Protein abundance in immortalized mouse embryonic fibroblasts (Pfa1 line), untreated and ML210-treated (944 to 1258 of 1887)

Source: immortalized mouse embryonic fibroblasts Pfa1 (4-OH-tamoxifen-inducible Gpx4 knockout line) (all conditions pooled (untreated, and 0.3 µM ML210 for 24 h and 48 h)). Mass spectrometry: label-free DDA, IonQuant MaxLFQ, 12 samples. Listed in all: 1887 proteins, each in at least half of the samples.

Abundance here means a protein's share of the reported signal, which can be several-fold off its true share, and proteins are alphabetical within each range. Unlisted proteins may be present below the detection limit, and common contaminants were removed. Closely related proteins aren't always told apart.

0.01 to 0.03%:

* Aacs
* Abracl
* Acaca
* Acadm
* Acat2
* Acot9
* Adh5
* Adk
* Adrm1
* Adss2
* Agps
* Ahcyl1
* Aifm1
* Akap8
* Aldh9a1
* Ap1b1
* Ap2m1
* Arhgap1
* Arl3
* Atp6v1a
* Atp6v1b2
* Atp6v1g1
* Bag2
* Baiap2
* Bcap31
* Bcas2
* Bclaf1
* Blmh
* Brd4
* Bud31
* Bzw2
* Capg
* Capn2
* Carm1
* Cav1
* Cbx5
* Ccar1
* Ccdc47
* Cd9
* Cdk4
* Cers5
* Cherp
* Chordc1
* Cip2a
* Clpp
* Col5a2
* Colgalt1
* Cops2
* Cops4
* Cops8
* Copz1
* Coro1c
* Cpne1
* Cpsf2
* Cpsf6
* Crtap
* Csnk1a1
* Csnk2a2
* Csrp1
* Cstf2
* Ctnnb1
* Ctnnd1
* Ctsd
* Cyb5a
* Cyfip1
* Cyp51a1
* Dbi
* Dbnl
* Dclk1
* Dctn2
* Ddx17
* Ddx46
* Degs1
* Dek
* Dhfr
* Dnajc2
* Dnajc8
* Dpy30
* Drg1
* Dync1li1
* Ebna1bp2
* Edc4
* Eif5
* Elob
* Elp1
* Emd
* Eny2
* Epha2
* Ergic1
* Ero1a
* Erp44
* Faf2
* Fam98a
* Fen1
* Gar1
* Gemin5
* Get3
* Gfm1
* Glg1
* Glod4
* Glrx5
* Gnas
* Gnl3
* Gps1
* Grhpr
* Gsr
* Gtf2f2
* Hcfc1
* Hdac1
* Heatr3
* Hells
* Hk2
* Hmga2
* Hmgcs1
* Hmox2
* Hnrnpdl
* Hnrnpll
* Hprt1
* Hsd17b4
* Hspa14
* Idh3g
* Ilf2
* Ilf3
* Kif4
* Ktn1
* Lamtor1
* Lbr
* Lin7c
* Lmf2
* Lsm5
* Luc7l3
* Lyar
* M6pr
* Me1
* Memo1
* Mesd
* Mki67
* Mob1a
* Mrpl15
* Mrps18b
* Mrps23
* Mrto4
* Msh2
* Mtap
* Mtx2
* Myef2
* Nans
* Nap1l4
* Naxe
* Ncapd2
* Ncaph
* Ndufa5
* Nedd8
* Nfic
* Nifk
* Nisch
* Noc2l
* Nol11
* Nol6
* Nop16
* Nrdc
* Nudcd1
* Nudcd2
* Nup133
* Nup155
* Nup160
* Nup214
* Nup35
* Nup50
* Nup85
* Nup88
* Nxf1
* Pacsin2
* Pafah1b1
* Pafah1b2
* Pcnp
* Pdcd11
* Pdcd6
* Pdcl3
* Pdlim7
* Pfdn1
* Pfdn5
* Pfkm
* Pgp
* Pgrmc2
* Phax
* Phf5a
* Pitrm1
* Pmpca
* Pnn
* Pnp
* Pola1
* Poldip3
* Ppp1cb
* Ppp1r14b
* Ppp2ca
* Ppp2r5c
* Prdx6
* Prpf40a
* Prpf6
* Prpsap1
* Prrc2a
* Prrc2c
* Psap
* Psme1
* Psmg1
* Ptms
* Pwp2
* Pycr3
* Qars1
* Qki
* Rab1b
* Rab21
* Rab2a
* Racgap1
* Ranbp2
* Ranbp3
* Rap1gds1
* Raver1
* Rbm28
* Rbm8a
* Rbms2
* Rcn1
* Rfc3
* Rfc4
* Rfc5
* Rnf2
* Rnf213
* Rnps1
* Rpa1
* Rpa3
* Rpf2
* Rpl7l1
* Rpp30
* Rrm2
* Rrp1
* Rrp12
* Sacm1l
* Samm50
* Sart1
* Sart3
* Sbds
* Scamp3
* Sec31a
* Sf3a2
* Sf3a3
* Sf3b4
* Sfxn1
* Sh3gl1
* Sh3glb1
* Skp1
* Slc25a24
* Slc2a1
* Slc39a7
* Slc7a1
* Slfn9
* Slirp
* Smc1a
* Smc2
* Smc3
* Snw1
* Snx1
* Snx12
* Snx2
* Snx5
* Spr
* Srpk1
* Stt3a
* Stub1
* Suclg2
* Surf4
* Tbl3
* Tes
* Thrap3
* Timm23
* Timm9
* Tma7
* Tmed2
* Tmem109
* Tmem33
* Tmem43
* Tmod3
* Tomm20
* Tomm5
* Tra2a
* Tsfm
* Ttll12
* Tubb3
* Txndc12
* Txndc17
* Txndc9
* Ubap2
* Uchl5
* Uggt1
* Uqcr10
* Uqcrq
* Usp7
* Usp9x
* Utp18
* Vamp3
* Vbp1
* Vkorc1l1
* Wdr12
* Wdr18
* Xpot
* Xrn2
* Yme1l1
* Ythdf2
* Zfp36l2
* Znf207
* Znf536
* Zranb2
* Zw10
* Zwint
* Zyx